Cricetulus griseus Biorientation of chromosomes in cell division protein 1-like (I79_015721)

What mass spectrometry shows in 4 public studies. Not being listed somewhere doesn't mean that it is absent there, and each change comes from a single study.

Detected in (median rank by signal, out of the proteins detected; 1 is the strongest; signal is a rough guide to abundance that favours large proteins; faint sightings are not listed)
* CHO-K1GS cells: #1300 of 4700 (1 study)
* CHO-K1 cells: #2000 of 4400 (3 studies, 1800 to 2800)

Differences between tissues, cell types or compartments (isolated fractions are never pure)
* small extracellular vesicles vs soluble host cell protein, late death phase [Cricetulus griseus CHO-K1 cells]: quantified only in HCP late death (n=2)